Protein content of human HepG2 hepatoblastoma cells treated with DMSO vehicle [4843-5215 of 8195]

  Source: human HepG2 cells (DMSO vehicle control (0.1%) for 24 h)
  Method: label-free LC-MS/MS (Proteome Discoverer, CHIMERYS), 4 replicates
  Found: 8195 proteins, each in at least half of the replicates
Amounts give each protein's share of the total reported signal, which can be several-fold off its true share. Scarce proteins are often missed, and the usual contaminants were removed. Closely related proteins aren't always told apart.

BAIAP2L1 (BAR/IMD domain-containing adapter protein 2-like 1): 9.2 ppm; GCFC2 (Intron Large complex component GCFC2): 9.2 ppm; ARHGEF16 (Rho guanine nucleotide exchange factor 16): 9.2 ppm; KDM5C (Lysine-specific demethylase 5C): 9.2 ppm; VPS50 (Syndetin): 9.2 ppm; PIK3CB (Phosphatidylinositol 4,5-bisphosphate 3-kinase catalytic subunit beta isoform): 9.2 ppm; SLC25A17 (Peroxisomal membrane protein PMP34): 9.2 ppm; PXN (Paxillin): 9.2 ppm; PTPRS (Receptor-type tyrosine-protein phosphatase S): 9.2 ppm; SMG9 (Nonsense-mediated mRNA decay factor SMG9): 9.2 ppm; RXRB (Retinoic acid receptor RXR-beta): 9.2 ppm; CSTF2T (Cleavage stimulation factor subunit 2 tau variant): 9.2 ppm; WDR59 (GATOR2 complex protein WDR59): 9.2 ppm; ZNF346 (Zinc finger protein 346): 9.1 ppm; DDX59 (Probable ATP-dependent RNA helicase DDX59): 9.1 ppm; ERI3 (ERI1 exoribonuclease 3): 9.1 ppm; LZIC (Protein LZIC): 9.1 ppm; USP42 (Ubiquitin carboxyl-terminal hydrolase 42): 9.1 ppm; DLGAP5 (Disks large-associated protein 5): 9.1 ppm; SLC12A2 (Solute carrier family 12 member 2): 9.1 ppm; CERT1 (Ceramide transfer protein): 9.1 ppm; RIPK1 (Receptor-interacting serine/threonine-protein kinase 1): 9.1 ppm; L3MBTL2 (Lethal(3)malignant brain tumor-like protein 2): 9.1 ppm; MTF2 (Metal-response element-binding transcription factor 2): 9 ppm; ATP11C (Phospholipid-transporting ATPase IG): 9 ppm; PHF23 (PHD finger protein 23): 9 ppm; HDDC2 (5'-deoxynucleotidase HDDC2): 9 ppm.
DTNA (Dystrobrevin alpha): 9 ppm; NRF1 (Nuclear respiratory factor 1): 9 ppm; COMMD9 (COMM domain-containing protein 9): 9 ppm; EHBP1L1 (EH domain-binding protein 1-like protein 1): 9 ppm; MGAT4A (Alpha-1,3-mannosyl-glycoprotein 4-beta-N-acetylglucosaminyltransferase A): 9 ppm; FRMD8 (FERM domain-containing protein 8): 9 ppm; WDR45B (WD repeat domain phosphoinositide-interacting protein 3): 9 ppm; BLTP3A (Bridge-like lipid transfer protein family member 3A): 9 ppm; BRAT1 (Integrator complex assembly factor BRAT1): 9 ppm; FOXK2 (Forkhead box protein K2): 8.9 ppm; TTC4 (Tetratricopeptide repeat protein 4): 8.9 ppm; PITHD1 (PITH domain-containing protein 1): 8.9 ppm; PSMG3 (Proteasome assembly chaperone 3): 8.9 ppm; PET100 (Protein PET100 homolog, mitochondrial): 8.9 ppm; TYMP (Thymidine phosphorylase): 8.9 ppm; NEURL4 (Neuralized-like protein 4): 8.9 ppm; PALMD (Palmdelphin): 8.9 ppm; OFD1 (Centriole and centriolar satellite protein OFD1): 8.9 ppm; ZMYM1 (Zinc finger MYM-type protein 1): 8.8 ppm; SLC25A46 (Mitochondrial outer membrane protein SLC25A46): 8.8 ppm; SNX15 (Sorting nexin-15): 8.8 ppm; WRN (Bifunctional 3'-5' exonuclease/ATP-dependent helicase WRN): 8.8 ppm; TMEM59 (Transmembrane protein 59): 8.8 ppm; GABARAPL2 (Gamma-aminobutyric acid receptor-associated protein-like 2): 8.8 ppm; UBE2G1 (Ubiquitin-conjugating enzyme E2 G1): 8.8 ppm; TBP (TATA-box-binding protein): 8.8 ppm; CSNK1D (Casein kinase I isoform delta): 8.8 ppm.
PROM1 (Prominin-1): 8.8 ppm; MAGEA3 (Melanoma-associated antigen 3): 8.8 ppm; OSGEPL1 (tRNA N6-adenosine threonylcarbamoyltransferase, mitochondrial): 8.8 ppm; HSCB (Iron-sulfur cluster co-chaperone protein HscB): 8.8 ppm; UBE2V2 (Ubiquitin-conjugating enzyme E2 variant 2): 8.8 ppm; STX16 (Syntaxin-16): 8.7 ppm; SLC19A2 (Thiamine transporter 1): 8.7 ppm; PKN1 (Serine/threonine-protein kinase N1): 8.7 ppm; PARD6B (Partitioning defective 6 homolog beta): 8.7 ppm; KMT2B (Histone-lysine N-methyltransferase 2B): 8.7 ppm; RRAS (Ras-related protein R-Ras): 8.7 ppm; CFAP298 (Cilia- and flagella-associated protein 298): 8.7 ppm; MAN1A2 (Mannosyl-oligosaccharide 1,2-alpha-mannosidase IB): 8.7 ppm; RELL1 (RELT-like protein 1): 8.7 ppm; GNAI1 (Guanine nucleotide-binding protein G(i) subunit alpha-1): 8.7 ppm; EPS8L3 (Epidermal growth factor receptor kinase substrate 8-like protein 3): 8.7 ppm; MYO19 (Unconventional myosin-XIX): 8.7 ppm; TACC2 (Transforming acidic coiled-coil-containing protein 2): 8.7 ppm; AKR1C1 (Aldo-keto reductase family 1 member C1): 8.7 ppm; TTC39B (Tetratricopeptide repeat protein 39B): 8.7 ppm; APPL2 (DCC-interacting protein 13-beta): 8.7 ppm; USP32 (Ubiquitin carboxyl-terminal hydrolase 32): 8.7 ppm; VIPAS39 (Spermatogenesis-defective protein 39 homolog): 8.7 ppm; ZBED1 (E3 SUMO-protein ligase ZBED1): 8.7 ppm; DROSHA (Ribonuclease 3): 8.7 ppm; LIN9 (Protein lin-9 homolog): 8.6 ppm; NAAA (N-acylethanolamine-hydrolyzing acid amidase): 8.6 ppm.
HMG20A (High mobility group protein 20A): 8.6 ppm; CAVIN1 (Caveolae-associated protein 1): 8.6 ppm; RPL22L1 (Ribosomal protein eL22-like): 8.6 ppm; BOLA3 (BolA-like protein 3): 8.6 ppm; IVNS1ABP (Influenza virus NS1A-binding protein): 8.6 ppm; ZFHX3 (Zinc finger homeobox protein 3): 8.6 ppm; NFATC2IP (NFATC2-interacting protein): 8.6 ppm; CCNT1 (Cyclin-T1): 8.6 ppm; TMEM263 (Transmembrane protein 263): 8.5 ppm; ASB6 (Ankyrin repeat and SOCS box protein 6): 8.5 ppm; INPPL1 (Phosphatidylinositol 3,4,5-trisphosphate 5-phosphatase 2): 8.5 ppm; PPP3CB (Serine/threonine-protein phosphatase 2B catalytic subunit beta isoform): 8.5 ppm; FYTTD1 (UAP56-interacting factor): 8.5 ppm; TOP3B (DNA topoisomerase 3-beta-1): 8.5 ppm; CKAP2 (Cytoskeleton-associated protein 2): 8.5 ppm; SEPHS2 (Selenide, water dikinase 2): 8.5 ppm; ACTR6 (Actin-related protein 6): 8.5 ppm; RRAGC (Ras-related GTP-binding protein C): 8.5 ppm; LRSAM1 (E3 ubiquitin-protein ligase LRSAM1): 8.5 ppm; CIZ1 (Cip1-interacting zinc finger protein): 8.5 ppm; PARP14 (Protein mono-ADP-ribosyltransferase PARP14): 8.5 ppm; NME2P1 (Putative nucleoside diphosphate kinase): 8.5 ppm; NSMCE1 (Non-structural maintenance of chromosomes element 1 homolog): 8.5 ppm; TACC3 (Transforming acidic coiled-coil-containing protein 3): 8.5 ppm; KATNB1 (Katanin p80 WD40 repeat-containing subunit B1): 8.4 ppm; DAGLB (Diacylglycerol lipase-beta): 8.4 ppm; VMA12 (Vacuolar ATPase assembly protein VMA12): 8.4 ppm.
PPFIBP2 (Liprin-beta-2): 8.4 ppm; FBXO11 (F-box only protein 11): 8.4 ppm; SLC30A9 (Proton-coupled zinc antiporter SLC30A9, mitochondrial): 8.4 ppm; ZHX2 (Zinc fingers and homeoboxes protein 2): 8.4 ppm; STK3 (Serine/threonine-protein kinase 3): 8.4 ppm; C11orf54 (Ester hydrolase C11orf54): 8.4 ppm; URI1 (Unconventional prefoldin RPB5 interactor 1): 8.4 ppm; NUDT4 (Diphosphoinositol polyphosphate phosphohydrolase 2): 8.4 ppm; S100A6 (Protein S100-A6): 8.4 ppm; COMMD2 (COMM domain-containing protein 2): 8.4 ppm; SLC7A11 (Cystine/glutamate transporter): 8.4 ppm; SPRY1 (Protein sprouty homolog 1): 8.4 ppm; TTC9C (Tetratricopeptide repeat protein 9C): 8.4 ppm; CDC123 (Translation initiation factor eIF2 assembly protein): 8.4 ppm; SHANK2 (SH3 and multiple ankyrin repeat domains protein 2): 8.4 ppm; SLC30A5 (Proton-coupled zinc antiporter SLC30A5): 8.4 ppm; GINS2 (DNA replication complex GINS protein PSF2): 8.3 ppm; TSPAN9 (Tetraspanin-9): 8.3 ppm; CCDC50 (Coiled-coil domain-containing protein 50): 8.3 ppm; MTCL1 (Microtubule cross-linking factor 1): 8.3 ppm; NUF2 (Kinetochore protein Nuf2): 8.3 ppm; KDM4B (Lysine-specific demethylase 4B): 8.3 ppm; ARPP19 (cAMP-regulated phosphoprotein 19): 8.3 ppm; TAF6L (TAF6-like RNA polymerase II p300/CBP-associated factor-associated factor 65 kDa subunit 6L): 8.3 ppm; NFIL3 (Nuclear factor interleukin-3-regulated protein): 8.3 ppm; TAF15 (TATA-binding protein-associated factor 2N): 8.3 ppm; SERPINB5 (Serpin B5): 8.3 ppm.
NUDT16 (U8 snoRNA-decapping enzyme): 8.3 ppm; RIGI (Antiviral innate immune response receptor RIG-I): 8.3 ppm; SIPA1 (Signal-induced proliferation-associated protein 1): 8.3 ppm; MAN2A2 (Alpha-mannosidase 2x): 8.3 ppm; PTRH1 (Peptidyl-tRNA hydrolase): 8.3 ppm; NAA16 (N-alpha-acetyltransferase 16, NatA auxiliary subunit): 8.2 ppm; CAV1 (Caveolin-1): 8.2 ppm; TMBIM1 (Protein lifeguard 3): 8.2 ppm; SRGAP1 (SLIT-ROBO Rho GTPase-activating protein 1): 8.2 ppm; PALM (Paralemmin-1): 8.2 ppm; PALM3 (Paralemmin-3): 8.2 ppm; ZDHHC17 (Palmitoyltransferase ZDHHC17): 8.2 ppm; SLF2 (SMC5-SMC6 complex localization factor protein 2): 8.2 ppm; FYCO1 (FYVE and coiled-coil domain-containing protein 1): 8.2 ppm; MAP2K5 (Dual specificity mitogen-activated protein kinase kinase 5): 8.2 ppm; TSC22D2 (TSC22 domain family protein 2): 8.2 ppm; BCOR (BCL-6 corepressor): 8.2 ppm; NUDT1 (Oxidized purine nucleoside triphosphate hydrolase): 8.2 ppm; MIS18BP1 (Mis18-binding protein 1): 8.2 ppm; MAP3K1 (Mitogen-activated protein kinase kinase kinase 1): 8.2 ppm; ISG15 (Ubiquitin-like protein ISG15): 8.1 ppm; LRCH1 (Leucine-rich repeat and calponin homology domain-containing protein 1): 8.1 ppm; HAUS5 (HAUS augmin-like complex subunit 5): 8.1 ppm; MTFR1L (Mitochondrial fission regulator 1-like): 8.1 ppm; GNB3 (Guanine nucleotide-binding protein G(I)/G(S)/G(T) subunit beta-3): 8.1 ppm; MLST8 (Target of rapamycin complex subunit LST8): 8.1 ppm; SLC6A15 (Sodium-dependent neutral amino acid transporter B(0)AT2): 8.1 ppm.
ZNF24 (Zinc finger protein 24): 8.1 ppm; RNASEH2C (Ribonuclease H2 subunit C): 8.1 ppm; RLF (Zinc finger protein Rlf): 8.1 ppm; YTHDF1 (YTH domain-containing family protein 1): 8.1 ppm; FTSJ1 (tRNA (cytidine(32)/guanosine(34)-2'-O)-methyltransferase): 8.1 ppm; CLDND1 (Claudin domain-containing protein 1): 8.1 ppm; CARNMT1 (Carnosine N-methyltransferase): 8.1 ppm; IQCA1 (Dynein regulatory complex protein 11): 8.1 ppm; XPO6 (Exportin-6): 8.1 ppm; FLCN (Folliculin): 8.1 ppm; NHLRC3 (NHL repeat-containing protein 3): 8 ppm; GGA1 (ADP-ribosylation factor-binding protein GGA1): 8 ppm; MIS18A (Protein Mis18-alpha): 8 ppm; PURB (Transcriptional regulator protein Pur-beta): 8 ppm; EIF1AD (Probable RNA-binding protein EIF1AD): 8 ppm; TMEM38B (Trimeric intracellular cation channel type B): 8 ppm; TMEM259 (Membralin): 8 ppm; LLPH (Protein LLP homolog): 8 ppm; HLA-H (Putative HLA class I histocompatibility antigen, alpha chain H): 8 ppm; TANC1 (Protein TANC1): 8 ppm; CYP4F2 (Cytochrome P450 4F2): 8 ppm; UAP1L1 (UDP-N-acetylhexosamine pyrophosphorylase-like protein 1): 8 ppm; ACP6 (Lysophosphatidic acid phosphatase type 6): 8 ppm; NKIRAS2 (NF-kappa-B inhibitor-interacting Ras-like protein 2): 8 ppm; DR1 (Protein Dr1): 8 ppm; RBM4B (RNA-binding protein 4B): 8 ppm; GAS6 (Growth arrest-specific protein 6): 8 ppm.
TMEM45B (Transmembrane protein 45B): 8 ppm; PRNP (Major prion protein): 8 ppm; DNMT3B (DNA (cytosine-5)-methyltransferase 3B): 7.9 ppm; DAPK1 (Death-associated protein kinase 1): 7.9 ppm; RRAGA (Ras-related GTP-binding protein A): 7.9 ppm; KEAP1 (Kelch-like ECH-associated protein 1): 7.9 ppm; NCK1 (SH2/SH3 adapter protein NCK1): 7.9 ppm; WNK2 (Serine/threonine-protein kinase WNK2): 7.9 ppm; LPIN2 (Phosphatidate phosphatase LPIN2): 7.9 ppm; CEP164 (Centrosomal protein of 164 kDa): 7.9 ppm; NAV1 (Neuron navigator 1): 7.9 ppm; SLC13A3 (Na(+)/dicarboxylate cotransporter 3): 7.9 ppm; SLC12A6 (Solute carrier family 12 member 6): 7.9 ppm; OSTF1 (Osteoclast-stimulating factor 1): 7.9 ppm; CASP10 (Caspase-10): 7.9 ppm; LIPC (Hepatic triacylglycerol lipase): 7.9 ppm; FAM118B (Protein FAM118B): 7.9 ppm; AXIN2 (Axin-2): 7.9 ppm; FPGS (Folylpolyglutamate synthase, mitochondrial): 7.9 ppm; DDX19A (ATP-dependent RNA helicase DDX19A): 7.9 ppm; TSC2 (Tuberin): 7.9 ppm; SLC22A3 (Solute carrier family 22 member 3): 7.9 ppm; DLC1 (Rho GTPase-activating protein 7): 7.9 ppm; PRRC2B (Protein PRRC2B): 7.9 ppm; PGK2 (Phosphoglycerate kinase 2): 7.9 ppm; CENPH (Centromere protein H): 7.8 ppm; BICRAL (BRD4-interacting chromatin-remodeling complex-associated protein-like): 7.8 ppm.
XYLT2 (Xylosyltransferase 2): 7.8 ppm; TOMM40L (Mitochondrial import receptor subunit TOM40B): 7.8 ppm; SLC41A3 (Solute carrier family 41 member 3): 7.8 ppm; GLTPD2 (Glycolipid transfer protein domain-containing protein 2): 7.8 ppm; PHC3 (Polyhomeotic-like protein 3): 7.8 ppm; DPCD (Protein DPCD): 7.8 ppm; ST7 (Suppressor of tumorigenicity 7 protein): 7.8 ppm; MLLT1 (Protein ENL): 7.8 ppm; MELTF (Melanotransferrin): 7.8 ppm; TXNIP (Thioredoxin-interacting protein): 7.8 ppm; TDRKH (Tudor and KH domain-containing protein): 7.8 ppm; TARBP2 (RISC-loading complex subunit TARBP2): 7.8 ppm; MCRS1 (Microspherule protein 1): 7.8 ppm; FNBP1 (Formin-binding protein 1): 7.7 ppm; ZDHHC13 (Palmitoyltransferase ZDHHC13): 7.7 ppm; ZFP91 (E3 ubiquitin-protein ligase ZFP91): 7.7 ppm; UNK (RING finger protein unkempt homolog): 7.7 ppm; TRIM26 (Tripartite motif-containing protein 26): 7.7 ppm; HNF4G (Hepatocyte nuclear factor 4-gamma): 7.7 ppm; MRTFB (Myocardin-related transcription factor B): 7.7 ppm; TUBA1A (Tubulin alpha-1A chain): 7.7 ppm; CCDC90B (Coiled-coil domain-containing protein 90B, mitochondrial): 7.7 ppm; PCBD2 (Pterin-4-alpha-carbinolamine dehydratase 2): 7.7 ppm; TUBGCP4 (Gamma-tubulin complex component 4): 7.7 ppm; COCH (Cochlin): 7.7 ppm; ENOSF1 (Mitochondrial enolase superfamily member 1): 7.7 ppm; ATXN7L3B (Ataxin-7-like protein 3B): 7.7 ppm.
OARD1 (ADP-ribose glycohydrolase OARD1): 7.7 ppm; PEX1 (Peroxisomal ATPase PEX1): 7.6 ppm; GPX8 (Probable glutathione peroxidase 8): 7.6 ppm; INTS14 (Integrator complex subunit 14): 7.6 ppm; ZGRF1 (5'-3' DNA helicase ZGRF1): 7.6 ppm; ATG2B (Autophagy-related protein 2 homolog B): 7.6 ppm; FIRRM (FIGNL1-interacting regulator of recombination and mitosis): 7.6 ppm; DCP2 (m7GpppN-mRNA hydrolase): 7.6 ppm; TAB2 (TGF-beta-activated kinase 1 and MAP3K7-binding protein 2): 7.6 ppm; ZNF800 (Zinc finger protein 800): 7.6 ppm; ACTR8 (Actin-related protein 8): 7.6 ppm; TRAF2 (TNF receptor-associated factor 2): 7.6 ppm; ZBTB33 (Transcriptional regulator Kaiso): 7.6 ppm; GTF2H3 (General transcription factor IIH subunit 3): 7.6 ppm; EPB41L3 (Band 4.1-like protein 3): 7.6 ppm; NAXD (ATP-dependent (S)-NAD(P)H-hydrate dehydratase): 7.6 ppm; CHD6 (Chromodomain-helicase-DNA-binding protein 6): 7.6 ppm; LSM4 (U6 snRNA-associated Sm-like protein LSm4): 7.6 ppm; CRIM1 (Cysteine-rich motor neuron 1 protein): 7.6 ppm; MAP3K20 (Mitogen-activated protein kinase kinase kinase 20): 7.5 ppm; NSRP1 (Nuclear speckle splicing regulatory protein 1): 7.5 ppm; FOXP4 (Forkhead box protein P4): 7.5 ppm; ACVR1B (Activin receptor type-1B): 7.5 ppm; NR5A1 (Steroidogenic factor 1): 7.5 ppm; TFDP1 (Transcription factor Dp-1): 7.5 ppm; IMMP2L (Mitochondrial inner membrane protease subunit 2): 7.5 ppm; SNF8 (Vacuolar-sorting protein SNF8): 7.5 ppm.
L3HYPDH (Trans-3-hydroxy-L-proline dehydratase): 7.5 ppm; HYCC1 (Hyccin): 7.5 ppm; TMEM161A (Transmembrane protein 161A): 7.5 ppm; DMXL1 (DmX-like protein 1): 7.5 ppm; RPS29 (Small ribosomal subunit protein uS14): 7.5 ppm; PASK (PAS domain-containing serine/threonine-protein kinase): 7.5 ppm; CENPU (Centromere protein U): 7.5 ppm; ABCC5 (ATP-binding cassette sub-family C member 5): 7.5 ppm; SIPA1L1 (Signal-induced proliferation-associated 1-like protein 1): 7.5 ppm; TAX1BP3 (Tax1-binding protein 3): 7.5 ppm; TMEM223 (Transmembrane protein 223): 7.5 ppm; RIN1 (Ras and Rab interactor 1): 7.5 ppm; HLTF (Helicase-like transcription factor): 7.5 ppm; RNASEH2A (Ribonuclease H2 subunit A): 7.4 ppm; MAP1LC3B2 (Microtubule-associated protein 1 light chain 3 beta 2): 7.4 ppm; RAMAC (RNA guanine-N7 methyltransferase activating subunit): 7.4 ppm; TRAPPC1 (Trafficking protein particle complex subunit 1): 7.4 ppm; ZNF451 (E3 SUMO-protein ligase ZNF451): 7.4 ppm; CHPF2 (Chondroitin sulfate glucuronyltransferase): 7.4 ppm; CLCN5 (H(+)/Cl(-) exchange transporter 5): 7.4 ppm; PDE4DIP (Myomegalin): 7.4 ppm; TDRD3 (Tudor domain-containing protein 3): 7.4 ppm; IGBP1 (Immunoglobulin-binding protein 1): 7.4 ppm; MBD2 (Methyl-CpG-binding domain protein 2): 7.4 ppm; NECAP1 (Adaptin ear-binding coat-associated protein 1): 7.4 ppm; NUP42 (Nucleoporin NUP42): 7.4 ppm; USP33 (Ubiquitin carboxyl-terminal hydrolase 33): 7.4 ppm.
SLC6A6 (Sodium- and chloride-dependent taurine transporter): 7.4 ppm; KDM5A (Lysine-specific demethylase 5A): 7.4 ppm; TBC1D22A (TBC1 domain family member 22A): 7.4 ppm; SLC25A14 (Brain mitochondrial carrier protein 1): 7.4 ppm; SMG7 (Nonsense-mediated mRNA decay factor SMG7): 7.4 ppm; ZNF219 (Zinc finger protein 219): 7.4 ppm; MED15 (Mediator of RNA polymerase II transcription subunit 15): 7.4 ppm; SH3BGRL3 (SH3 domain-binding glutamic acid-rich-like protein 3): 7.4 ppm; PHAX (Phosphorylated adapter RNA export protein): 7.4 ppm; CTDSP1 (Carboxy-terminal domain RNA polymerase II polypeptide A small phosphatase 1): 7.3 ppm; TMCC3 (Transmembrane and coiled-coil domain protein 3): 7.3 ppm, found in 3 of 4; DPH5 (Diphthine methyl ester synthase): 7.3 ppm; MKLN1 (Muskelin): 7.3 ppm; CCDC43 (Coiled-coil domain-containing protein 43): 7.3 ppm; DENND1A (DENN domain-containing protein 1A): 7.3 ppm; HOMER1 (Homer protein homolog 1): 7.3 ppm; NCR3LG1 (Natural cytotoxicity triggering receptor 3 ligand 1): 7.3 ppm; AFG1L (AFG1-like ATPase): 7.3 ppm; UBE2C (Ubiquitin-conjugating enzyme E2 C): 7.3 ppm; TTI1 (TELO2-interacting protein 1 homolog): 7.3 ppm; DEGS1 (Sphingolipid delta(4)-desaturase DES1): 7.3 ppm; MED6 (Mediator of RNA polymerase II transcription subunit 6): 7.3 ppm; PRUNE1 (Exopolyphosphatase PRUNE1): 7.3 ppm; MRPL51 (Large ribosomal subunit protein mL51): 7.3 ppm; TAF5L (TAF5-like RNA polymerase II p300/CBP-associated factor-associated factor 65 kDa subunit 5L): 7.3 ppm; TMEM222 (Transmembrane protein 222): 7.3 ppm; ITGB2 (Integrin beta-2): 7.2 ppm.
DTNB (Dystrobrevin beta): 7.2 ppm; RBFA (Putative ribosome-binding factor A, mitochondrial): 7.2 ppm; PPP2CA (Serine/threonine-protein phosphatase 2A catalytic subunit alpha isoform): 7.2 ppm; E2F4 (Transcription factor E2F4): 7.2 ppm; MIEN1 (Migration and invasion enhancer 1): 7.2 ppm; TRIM3 (Tripartite motif-containing protein 3): 7.2 ppm; PDE6D (Retinal rod rhodopsin-sensitive cGMP 3',5'-cyclic phosphodiesterase subunit delta): 7.2 ppm; SLC20A1 (Sodium-dependent phosphate transporter 1): 7.2 ppm; SKI (Ski oncogene): 7.2 ppm; ZBTB11 (Zinc finger and BTB domain-containing protein 11): 7.2 ppm; MGAT4B (Alpha-1,3-mannosyl-glycoprotein 4-beta-N-acetylglucosaminyltransferase B): 7.2 ppm; BID (BH3-interacting domain death agonist): 7.2 ppm; PIGN (GPI ethanolamine phosphate transferase 1): 7.2 ppm; MDK (Midkine): 7.2 ppm; B3GNT2 (N-acetyllactosaminide beta-1,3-N-acetylglucosaminyltransferase 2): 7.2 ppm; KIFC3 (Kinesin-like protein KIFC3): 7.2 ppm; GSE1 (Genetic suppressor element 1): 7.2 ppm; TLCD4 (TLC domain-containing protein 4): 7.2 ppm; THEM4 (Acyl-coenzyme A thioesterase THEM4): 7.1 ppm; ZZEF1 (Zinc finger ZZ-type and EF-hand domain-containing protein 1): 7.1 ppm; EML2 (Echinoderm microtubule-associated protein-like 2): 7.1 ppm; TUBG1 (Tubulin gamma-1 chain): 7.1 ppm; TTI2 (TELO2-interacting protein 2): 7.1 ppm; ITGA3 (Integrin alpha-3): 7.1 ppm; NUS1 (Dehydrodolichyl diphosphate synthase complex subunit NUS1): 7.1 ppm; GNA12 (Guanine nucleotide-binding protein subunit alpha-12): 7.1 ppm; POMGNT2 (Protein O-linked-mannose beta-1,4-N-acetylglucosaminyltransferase 2): 7.1 ppm.
CIR1 (Corepressor interacting with RBPJ 1): 7.1 ppm; RASGRF2 (Ras-specific guanine nucleotide-releasing factor 2): 7.1 ppm; TRIAP1 (TP53-regulated inhibitor of apoptosis 1): 7.1 ppm; TADA3 (Transcriptional adapter 3): 7.1 ppm; BRCA1 (Breast cancer type 1 susceptibility protein): 7.1 ppm; KCTD14 (BTB/POZ domain-containing protein KCTD14): 7.1 ppm; ABCC10 (ATP-binding cassette sub-family C member 10): 7.1 ppm; PLA2G12B (Group XIIB secretory phospholipase A2-like protein): 7.1 ppm; STARD3NL (STARD3 N-terminal-like protein): 7.1 ppm; EIF4ENIF1 (Eukaryotic translation initiation factor 4E transporter): 7 ppm; PHPT1 (14 kDa phosphohistidine phosphatase): 7 ppm; PHKA1 (Phosphorylase b kinase regulatory subunit alpha, skeletal muscle isoform): 7 ppm; NME4 (Nucleoside diphosphate kinase, mitochondrial): 7 ppm; VWA1 (von Willebrand factor A domain-containing protein 1): 7 ppm; PFDN1 (Prefoldin subunit 1): 7 ppm; PNPLA2 (Patatin-like phospholipase domain-containing protein 2): 7 ppm; ANKRD40 (Ankyrin repeat domain-containing protein 40): 7 ppm; INPP5D (Phosphatidylinositol 3,4,5-trisphosphate 5-phosphatase 1): 7 ppm; POT1 (Protection of telomeres protein 1): 7 ppm; TADA1 (Transcriptional adapter 1): 7 ppm; DCAF5 (DDB1- and CUL4-associated factor 5): 7 ppm; DCAF16 (DDB1- and CUL4-associated factor 16): 7 ppm.